# LIN7C, Lin-7 homolog C, crumbs cell polarity complex component in Equus caballus [A0A9L0R692]

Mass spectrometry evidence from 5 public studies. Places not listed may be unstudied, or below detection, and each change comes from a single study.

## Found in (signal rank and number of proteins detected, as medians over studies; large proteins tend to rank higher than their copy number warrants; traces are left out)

  endometrium | rank 710 of 2000 (1 study)
  superficial digital flexor tendon | rank 1400 of 4600 (1 study)
  common digital extensor tendon | rank 1300 of 3800 (1 study)
  deep digital flexor tendon | rank 1400 of 3900 (1 study)
  left atrium | rank 1400 of 3800 (2 studies, 1300 to 1600)
  right atrium | rank 1500 of 3900 (2 studies, 1200 to 1800)
  articular cartilage | rank 1300 of 3000 (1 study)
  left ventricle | rank 1500 of 3600 (2 studies, 1300 to 1700)
  right ventricle | rank 1800 of 4600 (1 study)